XP_020918084.1 nuclear mitotic apparatus protein 1 isoform X1 in Sus scrofa

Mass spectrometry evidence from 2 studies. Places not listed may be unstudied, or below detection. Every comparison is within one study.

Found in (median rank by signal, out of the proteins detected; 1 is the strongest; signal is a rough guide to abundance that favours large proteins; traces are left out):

  muscle satellite cells | rank 1000 of 2700 (1 study)
  heart | rank 970 of 1700 (1 study)

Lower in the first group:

  differentiated vs proliferating, DMD — satellite cells isolated from skeletal muscle of 3-day-old pigs and expanded in culture — 1.9-fold (n=4)